**Cyb5r3 – NADH-cytochrome b5 reductase 3, Rattus norvegicus**

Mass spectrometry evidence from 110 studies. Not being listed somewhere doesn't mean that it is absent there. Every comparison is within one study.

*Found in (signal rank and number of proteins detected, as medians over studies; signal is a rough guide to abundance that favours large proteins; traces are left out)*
Sertoli cells	rank 42 of 4400 (1 study)
atrial cardiomyocytes	rank 150 of 4400 (1 study)
bone marrow mesenchymal stromal cells	rank 230 of 7300 (1 study)
tendon	rank 54 of 220 (1 study)
spermatids	rank 270 of 4200 (1 study)
primary hepatocytes	rank 200 of 2200 (1 study)
glomerulus	rank 360 of 6200 (1 study)
spermatocytes	rank 320 of 4300 (1 study)
cochlea	rank 220 of 2000 (1 study)
left ventricle	rank 360 of 5400 (1 study)
trigeminal ganglion	rank 360 of 4800 (1 study)
biotube graft	rank 210 of 1600 (1 study)
kidney tubules	rank 400 of 5900 (1 study)
liver	rank 300 of 3000 (14 studies, middle half 200 to 400)
cultured neuronal cells	rank 450 of 6300 (1 study)
C6 cells	rank 210 of 1100 (2 studies, 130 to 290)
liver microtissues	rank 200 of 880 (1 study)
INS-1 832/13 cells	rank 380 of 3200 (1 study)
right ventricle	rank 400 of 3200 (2 studies, 380 to 410)
cardiac fibroblasts	rank 380 of 2800 (1 study)
INS-1 cells	rank 520 of 5000 (1 study)
cardiomyocytes	rank 440 of 3500 (4 studies, 230 to 780)
heart ventricle	rank 350 of 2100 (1 study)
PC12 cells	rank 460 of 3600 (1 study)
astrocytes	rank 390 of 2200 (2 studies, 150 to 640)
lung	rank 600 of 5100 (3 studies, 210 to 730)
spinal cord	rank 630 of 5500 (4 studies, 420 to 1700)
left atrium	rank 660 of 5600 (1 study)
right atrium	rank 680 of 5700 (1 study)
cortical neurons	rank 540 of 3300 (2 studies, 500 to 570)
cerebellar white matter	rank 660 of 4900 (1 study)
cardiomyocyte-neuron co-culture	rank 480 of 2500 (1 study)
cerebral cortex	rank 700 of 3900 (1 study)
heart left ventricle	rank 680 of 3300 (4 studies, 480 to 700)
heart	rank 540 of 2100 (14 studies, middle half 480 to 660)
kidney	rank 760 of 4000 (6 studies, 490 to 1400)
INS-1E cells	rank 1000 of 6300 (2 studies, 620 to 1400)
RCS cells	rank 740 of 3400 (1 study)
blood	rank 480 of 1400 (1 study)
cerebellum molecular layer	rank 930 of 5100 (1 study)
colon	rank 560 of 1800 (1 study)
hippocampus	rank 920 of 4600 (8 studies, middle half 750 to 1500)
neurointermediate lobe of pituitary	rank 1200 of 7400 (2 studies, 1100 to 1400)
spinal dorsal horn	rank 640 of 1700 (1 study)
testis	rank 860 of 3000 (4 studies, 610 to 2600)
neocortex	rank 920 of 3300 (1 study)
NR8383 cells	rank 1000 of 3700 (2 studies, 740 to 1300)
thymus	rank 1000 of 3800 (1 study)
medial amygdala	rank 1200 of 4500 (1 study)
brain	rank 1000 of 3200 (9 studies, middle half 860 to 1100)
lateral septum	rank 1100 of 3800 (1 study)
NR8383 macrophages	rank 660 of 1300 (1 study)
nucleus accumbens	rank 1400 of 5900 (2 studies, 330 to 2500)
frontal cortex	rank 1500 of 5800 (2 studies, 1100 to 1900)
submandibular gland	rank 1400 of 4700 (1 study)
muscle	rank 800 of 1400 (1 study)
heart primordium	rank 1800 of 7200 (1 study)
skeletal muscle	rank 1100 of 2600 (2 studies, 790 to 1500)
spleen	rank 1200 of 2600 (1 study)
primitive heart tube	rank 1900 of 7100 (1 study)
medial prefrontal cortex	rank 1600 of 4500 (1 study)
R28 cells	rank 1700 of 4200 (1 study)
prostate	rank 1600 of 3900 (1 study)
oligodendrocyte precursor cells	rank 2300 of 3400 (1 study)

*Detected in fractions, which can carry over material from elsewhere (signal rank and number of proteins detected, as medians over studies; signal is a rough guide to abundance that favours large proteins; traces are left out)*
liver, microsomes	rank 160 of 5400 (1 study)
INS-1E cells, membranes	rank 360 of 9300 (1 study)
cultured neurons, membranes	rank 250 of 2300 (1 study)
brain, synaptic vesicles	rank 340 of 3200 (1 study)
L6 myoblasts, membranes	rank 510 of 6200 (1 study)
kidney, mitochondria	rank 230 of 810 (1 study)
hippocampus, synaptosomes	rank 410 of 2100 (1 study)
prefrontal cortex, synaptosomes	rank 380 of 1800 (1 study)
hippocampus, synaptoneurosomes	rank 610 of 3800 (1 study)
INS-1E cells, nucleus	rank 1100 of 9300 (1 study)
right ventricle, mitochondria	rank 650 of 2500 (1 study)
striatum, membranes	rank 650 of 2400 (1 study)
frontal cortex, synaptosomes	rank 1200 of 6700 (1 study)

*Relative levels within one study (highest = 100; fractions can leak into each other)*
left ventricle 100, right ventricle 98, right atrium 38, left atrium 34
lung 100, liver 81, kidney 35, heart 28, down to spleen 9
lung 100, kidney 51, skeletal muscle 38, testis 20
liver 100, kidney 58, testis 45, brain 43
fractions of INS-1E cells: membranes 100, whole 51, nucleus 39, cytoplasm 1

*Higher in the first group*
heart tissue of rats | 15 days vs day of myocardial infarction, untreated | 1.6× (n=3)
membrane-enriched fraction of rat L6 myoblast cell line differentiated into myotubes | 3 days of differentiation vs undifferentiated myoblasts | 1.4× (n=3)
membrane-enriched fraction of rat L6 myoblast cell line differentiated into myotubes | 7-day myotubes vs undifferentiated myoblasts | 2.2× (n=3)
liver of adult female Wistar rats | pregnancy (day 18 of gestation) vs non-pregnant | 1.6× (n=7)

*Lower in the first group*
primary cells from DMBA-induced mammary tumours of female Wistar rats, expanded in culture | 3D spheroid culture vs 2D monolayer culture | 1.6× (n=5)

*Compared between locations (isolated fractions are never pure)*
Rattus norvegicus brain | synaptic vesicle fraction vs synaptosome fraction | 5.1× lower (n=3)
Rattus norvegicus | brain vs liver | 2.3× lower (n=3)
Rattus norvegicus INS-1E cells | cytoplasm vs total lysate | 45× lower (n=3)
Rattus norvegicus INS-1E cells | membrane fraction vs total lysate | 1.6× higher (n=3)
Rattus norvegicus | kidney vs lung | 2.6× lower (n=8, technical repeats)
Rattus norvegicus | kidney vs liver | 1.9× lower (n=3)
heart tissue of rats | left atrium vs left ventricle | 2.7× lower (n=3)
Rattus norvegicus | liver vs brain | 3.2× higher (n=8, technical repeats)
Rattus norvegicus | lung vs kidney | 1.8× higher (n=4)
Rattus norvegicus | skeletal muscle vs liver, both fresh frozen | 5.7× lower (n=4)
heart tissue of rats | right atrium vs right ventricle | 2.6× lower (n=3)
Rattus norvegicus | testis vs liver, both fresh frozen | 6.6× lower (n=4)
Rattus norvegicus | testis vs kidney | 2.4× lower (n=4)